# CHLRE_06g278162v5 Pherophorin-C3 protein in Chlamydomonas reinhardtii

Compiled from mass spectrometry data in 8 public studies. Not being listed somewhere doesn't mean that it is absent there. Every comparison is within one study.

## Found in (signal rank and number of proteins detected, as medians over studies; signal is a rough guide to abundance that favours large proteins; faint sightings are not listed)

- cultured cells | no. 740 of 3100 (6 studies, 320 to 1200)

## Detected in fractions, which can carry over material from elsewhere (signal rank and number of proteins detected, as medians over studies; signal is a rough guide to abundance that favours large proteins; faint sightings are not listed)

- cultured cells, thylakoids | no. 81 of 2200 (1 study)
- cultured cells, membranes | no. 260 of 1800 (1 study)